== alo-1, Putative D-arabinono-1,4-lactone oxidase in Neurospora crassa ==

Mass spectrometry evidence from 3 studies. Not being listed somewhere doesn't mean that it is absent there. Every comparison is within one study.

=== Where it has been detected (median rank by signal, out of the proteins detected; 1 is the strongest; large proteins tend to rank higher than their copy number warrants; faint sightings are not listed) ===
conidia [no. 720 of 3600 (1 study)]
mycelium [no. 960 of 3600 (1 study)]
cultured cells [no. 1200 of 3200 (2 studies, 1000 to 1500)]